# Chlorocebus sabaeus SART3 (Spliceosome associated factor 3, U4/U6 recycling protein)

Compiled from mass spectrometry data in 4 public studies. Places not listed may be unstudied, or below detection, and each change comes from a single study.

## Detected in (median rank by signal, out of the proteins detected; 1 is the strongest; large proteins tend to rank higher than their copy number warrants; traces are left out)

Vero E6 cells | #880 of 5100 (2 studies, 330 to 1400)
COS-7 cells | #1400 of 7900 (1 study)
Vero E6 cells (Chlorocebus sabaeus with Severe acute respiratory syndrome coronavirus 2) | #1300 of 4400 (3 studies, 360 to 1400)